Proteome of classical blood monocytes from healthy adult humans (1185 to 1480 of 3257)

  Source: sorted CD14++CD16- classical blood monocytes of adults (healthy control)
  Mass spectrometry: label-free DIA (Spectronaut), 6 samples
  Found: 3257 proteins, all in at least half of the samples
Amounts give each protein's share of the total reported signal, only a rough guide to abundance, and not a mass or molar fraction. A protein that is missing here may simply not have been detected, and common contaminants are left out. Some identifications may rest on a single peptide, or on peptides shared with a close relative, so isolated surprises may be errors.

1185. PADI2 Protein-arginine deiminase type-2 [56 ppm, detected in 4 of 6]
1186. TST Thiosulfate sulfurtransferase [56 ppm]
1187. CAPRIN1 Caprin-1 [56 ppm]
1188. PTPN1 Tyrosine-protein phosphatase non-receptor type 1 [56 ppm]
1189. PPA1 Inorganic pyrophosphatase [56 ppm]
1190. PDCD6 Programmed cell death protein 6 [56 ppm]
1191. CCAR1 Cell division cycle and apoptosis regulator protein 1 [56 ppm]
1192. KIF2A Kinesin-like protein KIF2A [56 ppm]
1193. MYO3A Myosin-IIIa [55 ppm]
1194. NDUFA8 NADH dehydrogenase [ubiquinone] 1 alpha subcomplex subunit 8 [55 ppm]
1195. DAZAP1 DAZ-associated protein 1 [55 ppm]
1196. SEC23B Protein transport protein Sec23B [55 ppm]
1197. VAPB Vesicle-associated membrane protein-associated protein B/C [55 ppm]
1198. ADSL Adenylosuccinate lyase [55 ppm]
1199. ABI1 Abl interactor 1 [55 ppm]
1200. SIRPA Tyrosine-protein phosphatase non-receptor type substrate 1 [55 ppm]
1201. SDHB Succinate dehydrogenase [ubiquinone] iron-sulfur subunit, mitochondrial [55 ppm]
1202. CHP1 Calcineurin B homologous protein 1 [55 ppm]
1203. PPIF Peptidyl-prolyl cis-trans isomerase F, mitochondrial [55 ppm]
1204. SMARCA2 SWI/SNF-related matrix-associated actin-dependent regulator of chromatin subfamily A member 2 [55 ppm]
1205. ESYT2 Extended synaptotagmin-2 [54 ppm]
1206. TMED9 Transmembrane emp24 domain-containing protein 9 [54 ppm]
1207. ELOB Elongin-B [54 ppm]
1208. CHMP2A Charged multivesicular body protein 2a [54 ppm]
1209. HMOX1 Heme oxygenase 1 [54 ppm]
1210. NUDC Nuclear migration protein nudC [54 ppm]
1211. AKAP13 A-kinase anchor protein 13 [54 ppm]
1212. BTK Tyrosine-protein kinase BTK [54 ppm]
1213. DNAJB1 DnaJ homolog subfamily B member 1 [54 ppm]
1214. NUCB2 Nucleobindin-2 [54 ppm]
1215. SUCLG1 Succinate--CoA ligase [ADP/GDP-forming] subunit alpha, mitochondrial [53 ppm]
1216. PSMB10 Proteasome subunit beta type-10 [53 ppm]
1217. SF3B4 Splicing factor 3B subunit 4 [53 ppm]
1218. NDUFV2 NADH dehydrogenase [ubiquinone] flavoprotein 2, mitochondrial [53 ppm]
1219. COPG2 Coatomer subunit gamma-2 [53 ppm]
1220. BAX Apoptosis regulator BAX [53 ppm]
1221. STRAP Serine-threonine kinase receptor-associated protein [53 ppm]
1222. SP100 Nuclear autoantigen Sp-100 [53 ppm]
1223. NAP1L4 Nucleosome assembly protein 1-like 4 [53 ppm]
1224. MAT2B Methionine adenosyltransferase 2 subunit beta [53 ppm]
1225. NIBAN2 Protein Niban 2 [53 ppm]
1226. ARFIP1 Arfaptin-1 [52 ppm]
1227. STOM Stomatin [52 ppm]
1228. LAMTOR4 Ragulator complex protein LAMTOR4 [52 ppm]
1229. IGF2BP2 Insulin-like growth factor 2 mRNA-binding protein 2 [52 ppm]
1230. GARS1 Glycine--tRNA ligase [52 ppm]
1231. RAP2B Ras-related protein Rap-2b [52 ppm]
1232. STK26 Serine/threonine-protein kinase 26 [52 ppm]
1233. COX6C Cytochrome c oxidase subunit 6C [52 ppm]
1234. CPSF7 Cleavage and polyadenylation specificity factor subunit 7 [52 ppm]
1235. POLR2B DNA-directed RNA polymerase II subunit RPB2 [52 ppm]
1236. DNAJA1 DnaJ homolog subfamily A member 1 [52 ppm]
1237. APMAP Adipocyte plasma membrane-associated protein [51 ppm]
1238. RBM4 RNA-binding protein 4 [51 ppm]
1239. SRI Sorcin [51 ppm]
1240. CSTB Cystatin-B [51 ppm]
1241. FUCA1 Tissue alpha-L-fucosidase [51 ppm]
1242. ATAD3A ATPase family AAA domain-containing protein 3A [51 ppm]
1243. GRHPR Glyoxylate reductase/hydroxypyruvate reductase [51 ppm]
1244. SUPT5H Transcription elongation factor SPT5 [51 ppm]
1245. SRP72 Signal recognition particle subunit SRP72 [51 ppm]
1246. AK3 GTP:AMP phosphotransferase AK3, mitochondrial [51 ppm]
1247. AGFG1 Arf-GAP domain and FG repeat-containing protein 1 [51 ppm]
1248. POLDIP3 Polymerase delta-interacting protein 3 [51 ppm]
1249. RBM12 RNA-binding protein 12 [51 ppm]
1250. TCEA1 Transcription elongation factor A protein 1 [51 ppm]
1251. FDPS Farnesyl pyrophosphate synthase [51 ppm]
1252. GYG1 Glycogenin-1 [51 ppm]
1253. PSMD5 26S proteasome non-ATPase regulatory subunit 5 [51 ppm]
1254. ARHGAP9 Rho GTPase-activating protein 9 [51 ppm]
1255. TIA1 Cytotoxic granule associated RNA binding protein TIA1 [50 ppm]
1256. CBR1 Carbonyl reductase [NADPH] 1 [50 ppm]
1257. AHCYL2 Adenosylhomocysteinase 3 [50 ppm]
1258. PFKP ATP-dependent 6-phosphofructokinase, platelet type [50 ppm]
1259. DOK2 Docking protein 2 [50 ppm]
1260. HPRT1 Hypoxanthine-guanine phosphoribosyltransferase [50 ppm]
1261. LAMTOR5 Ragulator complex protein LAMTOR5 [50 ppm]
1262. AP3D1 AP-3 complex subunit delta-1 [50 ppm]
1263. MAPRE2 Microtubule-associated protein RP/EB family member 2 [50 ppm]
1264. ACAA1 3-ketoacyl-CoA thiolase, peroxisomal [49 ppm]
1265. NDUFS2 NADH dehydrogenase [ubiquinone] iron-sulfur protein 2, mitochondrial [49 ppm]
1266. THOC2 THO complex subunit 2 [49 ppm]
1267. ACSL3 Fatty acid CoA ligase Acsl3 [49 ppm]
1268. ECPAS Proteasome adapter and scaffold protein ECM29 [49 ppm]
1269. RAVER1 Ribonucleoprotein PTB-binding 1 [49 ppm]
1270. ATP6V1F V-type proton ATPase subunit F [49 ppm]
1271. EMD Emerin [49 ppm]
1272. CSRP1 Cysteine and glycine-rich protein 1 [49 ppm]
1273. IPO5 Importin-5 [49 ppm]
1274. EEF1E1 Eukaryotic translation elongation factor 1 epsilon-1 [49 ppm]
1275. UQCR10 Cytochrome b-c1 complex subunit 9 [48 ppm]
1276. GM2A Ganglioside GM2 activator [48 ppm]
1277. HDGFL2 Hepatoma-derived growth factor-related protein 2 [48 ppm]
1278. RPS6KA3 Ribosomal protein S6 kinase alpha-3 [48 ppm]
1279. SNTB1 Beta-1-syntrophin [48 ppm]
1280. HEBP1 Heme-binding protein 1 [48 ppm]
1281. AMPD2 AMP deaminase 2 [48 ppm]
1282. LRCH4 Leucine-rich repeat and calponin homology domain-containing protein 4 [48 ppm]
1283. RALB Ras-related protein Ral-B [48 ppm]
1284. NIPSNAP2 Protein NipSnap homolog 2 [48 ppm]
1285. GLO1 Lactoylglutathione lyase [48 ppm]
1286. SERPINB10 Serpin B10 [48 ppm]
1287. ARF5 ADP-ribosylation factor 5 [48 ppm]
1288. SPCS3 Signal peptidase complex subunit 3 [48 ppm]
1289. SH3GLB1 Endophilin-B1 [48 ppm]
1290. LPCAT2 Lysophosphatidylcholine acyltransferase 2 [48 ppm]
1291. PSMD6 26S proteasome non-ATPase regulatory subunit 6 [48 ppm]
1292. PAXX Protein PAXX [48 ppm]
1293. TYROBP TYRO protein tyrosine kinase-binding protein [47 ppm]
1294. RPL32 Large ribosomal subunit protein eL32 [47 ppm]
1295. OXSR1 Serine/threonine-protein kinase OSR1 [47 ppm]
1296. UBR4 E3 ubiquitin-protein ligase UBR4 [47 ppm]
1297. NDUFV3 NADH dehydrogenase [ubiquinone] flavoprotein 3, mitochondrial [47 ppm]
1298. ANKRD44 Serine/threonine-protein phosphatase 6 regulatory ankyrin repeat subunit B [47 ppm]
1299. SORD Sorbitol dehydrogenase [47 ppm]
1300. WASHC2A WASH complex subunit 2A [47 ppm]
1301. ADGRE5 Adhesion G protein-coupled receptor E5 [47 ppm]
1302. UBTF Nucleolar transcription factor 1 [47 ppm, detected in 5 of 6]
1303. STING1 Stimulator of interferon genes protein [47 ppm]
1304. MAPK1IP1L MAPK-interacting and spindle-stabilizing protein-like [47 ppm]
1305. COPS4 COP9 signalosome complex subunit 4 [47 ppm]
1306. TXNDC17 Thioredoxin domain-containing protein 17 [47 ppm]
1307. LRRFIP2 Leucine-rich repeat flightless-interacting protein 2 [47 ppm]
1308. RPS6KA4 Ribosomal protein S6 kinase alpha-4 [47 ppm]
1309. AARS1 Alanine--tRNA ligase, cytoplasmic [46 ppm]
1310. DLAT Dihydrolipoyllysine-residue acetyltransferase component of pyruvate dehydrogenase complex, mitochondrial [46 ppm]
1311. RAP1GAP2 Rap1 GTPase-activating protein 2 [46 ppm]
1312. SRPRB Signal recognition particle receptor subunit beta [46 ppm]
1313. TRIR Telomerase RNA component interacting RNase [46 ppm]
1314. GPD2 Glycerol-3-phosphate dehydrogenase, mitochondrial [46 ppm]
1315. EIF4G2 Eukaryotic translation initiation factor 4 gamma 2 [46 ppm]
1316. PSMD8 26S proteasome non-ATPase regulatory subunit 8 [46 ppm]
1317. SCFD1 Sec1 family domain-containing protein 1 [46 ppm]
1318. STAT5A Signal transducer and activator of transcription 5A [46 ppm]
1319. PITPNB Phosphatidylinositol transfer protein beta isoform [46 ppm, detected in 5 of 6]
1320. UFC1 Ubiquitin-fold modifier-conjugating enzyme 1 [46 ppm]
1321. AGPS Alkyldihydroxyacetonephosphate synthase, peroxisomal [46 ppm]
1322. CREB1 Cyclic AMP-responsive element-binding protein 1 [46 ppm]
1323. ACAD9 Complex I assembly factor ACAD9, mitochondrial [46 ppm]
1324. MAP1S Microtubule-associated protein 1S [46 ppm]
1325. TOR4A Torsin-4A [45 ppm]
1326. STAG2 Cohesin subunit SA-2 [45 ppm]
1327. NDUFA10 NADH dehydrogenase [ubiquinone] 1 alpha subcomplex subunit 10, mitochondrial [45 ppm]
1328. RAB27B Ras-related protein Rab-27B [45 ppm]
1329. ACSS2 Acetyl-coenzyme A synthetase, cytoplasmic [45 ppm]
1330. HDLBP Vigilin [45 ppm]
1331. ATP6V1H V-type proton ATPase subunit H [45 ppm]
1332. BOLA2 BolA-like protein 2 [45 ppm]
1333. TBCB Tubulin-folding cofactor B [45 ppm]
1334. TARS1 Threonine--tRNA ligase 1, cytoplasmic [45 ppm]
1335. LSM3 U6 snRNA-associated Sm-like protein LSm3 [45 ppm]
1336. RPL36 Large ribosomal subunit protein eL36 [45 ppm]
1337. UBA6 Ubiquitin-like modifier-activating enzyme 6 [45 ppm]
1338. EDC4 Enhancer of mRNA-decapping protein 4 [45 ppm]
1339. PFDN6 Prefoldin subunit 6 [45 ppm]
1340. TP53RK EKC/KEOPS complex subunit TP53RK [45 ppm]
1341. ADD3 Gamma-adducin [45 ppm]
1342. EIF5 Eukaryotic translation initiation factor 5 [45 ppm]
1343. MAVS Mitochondrial antiviral-signaling protein [45 ppm]
1344. ADAM10 Disintegrin and metalloproteinase domain-containing protein 10 [45 ppm]
1345. CNOT1 CCR4-NOT transcription complex subunit 1 [44 ppm]
1346. EPS15 Epidermal growth factor receptor substrate 15 [44 ppm]
1347. GPSM3 G-protein-signaling modulator 3 [44 ppm]
1348. VDAC1 Non-selective voltage-gated ion channel VDAC1 [44 ppm]
1349. WASHC4 WASH complex subunit 4 [44 ppm]
1350. USP9X Ubiquitin carboxyl-terminal hydrolase 9X [44 ppm]
1351. STRN Striatin [44 ppm]
1352. RAD21 Double-strand-break repair protein rad21 homolog [44 ppm]
1353. HUWE1 E3 ubiquitin-protein ligase HUWE1 [44 ppm]
1354. NUP107 Nuclear pore complex protein Nup107 [44 ppm]
1355. DYNC1LI1 Cytoplasmic dynein 1 light intermediate chain 1 [44 ppm]
1356. NUP98 Nuclear pore complex protein Nup98-Nup96 [44 ppm]
1357. NUP50 Nuclear pore complex protein Nup50 [43 ppm]
1358. SERPINB9 Serpin B9 [43 ppm]
1359. PAFAH1B1 Platelet-activating factor acetylhydrolase IB subunit beta [43 ppm]
1360. DPF2 Zinc finger protein ubi-d4 [43 ppm]
1361. EIF3M Eukaryotic translation initiation factor 3 subunit M [43 ppm]
1362. MTREX Exosome RNA helicase MTR4 [43 ppm]
1363. SAP18 Histone deacetylase complex subunit SAP18 [43 ppm]
1364. MAP4 Microtubule-associated protein 4 [43 ppm]
1365. PPP1R12A Protein phosphatase 1 regulatory subunit 12A [43 ppm]
1366. OSBPL8 Oxysterol-binding protein-related protein 8 [43 ppm]
1367. MARCKS Myristoylated alanine-rich C-kinase substrate [43 ppm]
1368. CACYBP Calcyclin-binding protein [43 ppm]
1369. DOCK5 Dedicator of cytokinesis protein 5 [43 ppm]
1370. NRAS GTPase NRas [42 ppm]
1371. STAT5B Signal transducer and activator of transcription 5B [42 ppm]
1372. POLR2A DNA-directed RNA polymerase II subunit RPB1 [42 ppm]
1373. TKFC Triokinase/FMN cyclase [42 ppm]
1374. TAOK3 Serine/threonine-protein kinase TAO3 [42 ppm]
1375. CAB39 Calcium-binding protein 39 [42 ppm]
1376. TCOF1 Treacle protein [42 ppm]
1377. DPP3 Dipeptidyl peptidase 3 [42 ppm]
1378. CMPK1 UMP-CMP kinase [42 ppm]
1379. CSDE1 Cold shock domain-containing protein E1 [42 ppm]
1380. ANPEP Aminopeptidase N [42 ppm]
1381. CALD1 Caldesmon [42 ppm]
1382. ALDH4A1 Delta-1-pyrroline-5-carboxylate dehydrogenase, mitochondrial [42 ppm]
1383. PRP4K Serine/threonine-protein kinase PRP4 homolog [41 ppm]
1384. FUBP3 Far upstream element-binding protein 3 [41 ppm]
1385. SRPRA Signal recognition particle receptor subunit alpha [41 ppm]
1386. WASF2 Actin-binding protein WASF2 [41 ppm]
1387. GNAS Guanine nucleotide-binding protein G(s) subunit alpha isoforms short [41 ppm]
1388. LRRC25 Leucine-rich repeat-containing protein 25 [41 ppm]
1389. LAMTOR2 Ragulator complex protein LAMTOR2 [41 ppm]
1390. RPRD1B Regulation of nuclear pre-mRNA domain-containing protein 1B [41 ppm]
1391. GNG5 Guanine nucleotide-binding protein G(I)/G(S)/G(O) subunit gamma-5 [41 ppm]
1392. SUMO1 Small ubiquitin-related modifier 1 [41 ppm]
1393. NADK NAD kinase [41 ppm]
1394. TOM1L2 TOM1-like protein 2 [41 ppm]
1395. MGME1 Mitochondrial genome maintenance exonuclease 1 [41 ppm, detected in 3 of 6]
1396. PXN Paxillin [41 ppm]
1397. BANF1 Barrier-to-autointegration factor [41 ppm]
1398. MTCH2 Mitochondrial carrier homolog 2 [40 ppm]
1399. RASSF2 Ras association domain-containing protein 2 [40 ppm]
1400. GLRX3 Glutaredoxin-3 [40 ppm]
1401. VRK1 Serine/threonine-protein kinase VRK1 [40 ppm]
1402. TOMM22 Mitochondrial import receptor subunit TOM22 homolog [40 ppm]
1403. CARS1 Cysteine--tRNA ligase, cytoplasmic [40 ppm]
1404. CHMP4A Charged multivesicular body protein 4a [40 ppm]
1405. NMT1 Glycylpeptide N-tetradecanoyltransferase 1 [40 ppm]
1406. PPIH Peptidyl-prolyl cis-trans isomerase H [40 ppm]
1407. UFL1 E3 UFM1-protein ligase 1 [40 ppm]
1408. S100P Protein S100-P [40 ppm]
1409. STAT6 Signal transducer and activator of transcription 6 [40 ppm]
1410. NDUFB4 NADH dehydrogenase [ubiquinone] 1 beta subcomplex subunit 4 [40 ppm]
1411. FGD3 FYVE, RhoGEF and PH domain-containing protein 3 [40 ppm, detected in 5 of 6]
1412. CLTB Clathrin light chain B [40 ppm]
1413. LONP1 Lon protease homolog, mitochondrial [40 ppm]
1414. PSMD4 26S proteasome non-ATPase regulatory subunit 4 [40 ppm]
1415. WASHC5 WASH complex subunit 5 [40 ppm]
1416. GIT1 ARF GTPase-activating protein GIT1 [40 ppm]
1417. SUCLA2 Succinate--CoA ligase [ADP-forming] subunit beta, mitochondrial [40 ppm]
1418. POLR2C DNA-directed RNA polymerase II subunit RPB3 [40 ppm]
1419. ALDH3A2 Aldehyde dehydrogenase family 3 member A2 [40 ppm]
1420. EIF1 Eukaryotic translation initiation factor 1 [40 ppm]
1421. CD36 Platelet glycoprotein 4 [40 ppm, detected in 5 of 6]
1422. PDLIM7 PDZ and LIM domain protein 7 [40 ppm]
1423. PTPN12 Tyrosine-protein phosphatase non-receptor type 12 [39 ppm]
1424. RBM3 RNA-binding protein 3 [39 ppm]
1425. DCTN3 Dynactin subunit 3 [39 ppm]
1426. PPP4C Serine/threonine-protein phosphatase 4 catalytic subunit [39 ppm]
1427. TRIM22 E3 ubiquitin-protein ligase TRIM22 [39 ppm]
1428. LACTB Serine beta-lactamase-like protein LACTB, mitochondrial [39 ppm]
1429. UBXN1 UBX domain-containing protein 1 [39 ppm]
1430. PSTPIP2 Proline-serine-threonine phosphatase-interacting protein 2 [39 ppm]
1431. TRIM21 E3 ubiquitin-protein ligase TRIM21 [39 ppm]
1432. ABRAXAS2 BRISC complex subunit Abraxas 2 [39 ppm, detected in 5 of 6]
1433. HSPB1 Heat shock protein beta-1 [39 ppm]
1434. MCTS1 Malignant T-cell-amplified sequence 1 [39 ppm]
1435. SMARCD2 SWI/SNF-related matrix-associated actin-dependent regulator of chromatin subfamily D member 2 [38 ppm]
1436. SMC2 Structural maintenance of chromosomes protein 2 [38 ppm, detected in 5 of 6]
1437. HAT1 Histone acetyltransferase type B catalytic subunit [38 ppm]
1438. AP1S2 AP-1 complex subunit sigma-2 [38 ppm]
1439. PPP1R7 Protein phosphatase 1 regulatory subunit 7 [38 ppm]
1440. SF3A2 Splicing factor 3A subunit 2 [38 ppm]
1441. CTBP1 C-terminal-binding protein 1 [38 ppm]
1442. PREX1 Phosphatidylinositol 3,4,5-trisphosphate-dependent Rac exchanger 1 protein [38 ppm]
1443. DAGLB Diacylglycerol lipase-beta [38 ppm]
1444. CBX1 Chromobox protein homolog 1 [38 ppm]
1445. MCM4 DNA replication licensing factor MCM4 [38 ppm]
1446. SRGN Serglycin [38 ppm]
1447. PLP2 Proteolipid protein 2 [38 ppm]
1448. GCN1 Stalled ribosome sensor GCN1 [38 ppm]
1449. CSNK2A1 Casein kinase II subunit alpha [38 ppm]
1450. SQOR Sulfide:quinone oxidoreductase, mitochondrial [37 ppm]
1451. ABCF1 ATP-binding cassette sub-family F member 1 [37 ppm]
1452. CRYBG1 Beta/gamma crystallin domain-containing protein 1 [37 ppm]
1453. DOCK10 Dedicator of cytokinesis protein 10 [37 ppm]
1454. VPS35L VPS35 endosomal protein-sorting factor-like [37 ppm]
1455. PGRMC1 Membrane-associated progesterone receptor component 1 [37 ppm]
1456. STK38 Serine/threonine-protein kinase 38 [37 ppm]
1457. TPT1 Translationally-controlled tumor protein [37 ppm]
1458. RPL29 Large ribosomal subunit protein eL29 [37 ppm]
1459. NDUFA12 NADH dehydrogenase [ubiquinone] 1 alpha subcomplex subunit 12 [37 ppm]
1460. CWF19L1 CWF19-like protein 1 [37 ppm]
1461. SEC23IP SEC23-interacting protein [37 ppm]
1462. COPS2 COP9 signalosome complex subunit 2 [37 ppm]
1463. PFDN2 Prefoldin subunit 2 [37 ppm]
1464. ACOT9 Acyl-coenzyme A thioesterase 9, mitochondrial [37 ppm]
1465. SEPHS1 Selenide, water dikinase 1 [36 ppm]
1466. PAPOLA Poly(A) polymerase alpha [36 ppm]
1467. ROCK2 Rho-associated protein kinase 2 [36 ppm]
1468. BST1 ADP-ribosyl cyclase/cyclic ADP-ribose hydrolase 2 [36 ppm]
1469. RAB4B Ras-related protein Rab-4B [36 ppm]
1470. ARRB1 Beta-arrestin-1 [36 ppm]
1471. NFKB1 Nuclear factor NF-kappa-B p105 subunit [36 ppm]
1472. USP10 Ubiquitin carboxyl-terminal hydrolase 10 [36 ppm]
1473. MSH2 DNA mismatch repair protein Msh2 [36 ppm]
1474. RANGAP1 Ran GTPase-activating protein 1 [36 ppm]
1475. ERLIN2 Erlin-2 [36 ppm]
1476. NUP62 Nuclear pore glycoprotein p62 [36 ppm]
1477. PSTPIP1 Proline-serine-threonine phosphatase-interacting protein 1 [36 ppm]
1478. BROX BRO1 domain-containing protein BROX [36 ppm]
1479. APPL1 DCC-interacting protein 13-alpha [36 ppm]
1480. VPS16 Vacuolar protein sorting-associated protein 16 homolog [35 ppm]